## Schizosaccharomyces pombe tif51b, Eukaryotic translation initiation factor 5A-2

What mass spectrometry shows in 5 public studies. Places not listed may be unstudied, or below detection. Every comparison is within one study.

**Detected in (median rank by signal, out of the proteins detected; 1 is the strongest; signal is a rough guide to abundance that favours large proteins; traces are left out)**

cultured cells; rank 340 of 1800 (4 studies, 120 to 1500)

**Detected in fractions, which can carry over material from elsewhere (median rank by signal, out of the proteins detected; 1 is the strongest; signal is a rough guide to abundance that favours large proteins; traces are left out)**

cultured cells, culture medium; rank 86 of 2800 (1 study)

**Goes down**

phosphate starvation for 12 h vs phosphate-replete medium, in culture medium of Schizosaccharomyces pombe cells grown in defined synthetic medium for 12 h: 2.5-fold (n=3)